Equus caballus PHKB, phosphorylase kinase, beta

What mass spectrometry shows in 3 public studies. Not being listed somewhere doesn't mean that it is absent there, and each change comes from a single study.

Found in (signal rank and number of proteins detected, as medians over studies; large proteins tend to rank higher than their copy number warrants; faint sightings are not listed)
right ventricle  no. 970 of 4600 (1 study)
right atrium  no. 980 of 3900 (2 studies, 720 to 1200)
left atrium  no. 1000 of 3100 (3 studies, 620 to 1400)
left ventricle  no. 1300 of 3600 (2 studies, 1100 to 1600)